ncln (BOS complex subunit ncln) in Danio rerio

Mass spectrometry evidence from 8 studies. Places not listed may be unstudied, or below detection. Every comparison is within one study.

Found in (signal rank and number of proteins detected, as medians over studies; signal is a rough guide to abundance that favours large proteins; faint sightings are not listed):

* embryo: no. 560 of 3800 (1 study)
* liver: no. 940 of 5200 (1 study)
* larval trunk: no. 1100 of 5700 (1 study)
* PAC2 cells: no. 1200 of 6400 (1 study)
* brain: no. 530 of 800 (1 study)
* larva: no. 1700 of 6000 (1 study)
* atrium: no. 1900 of 5300 (1 study)
* ventricle: no. 1900 of 5000 (1 study)
* sperm: no. 3200 of 4700 (1 study)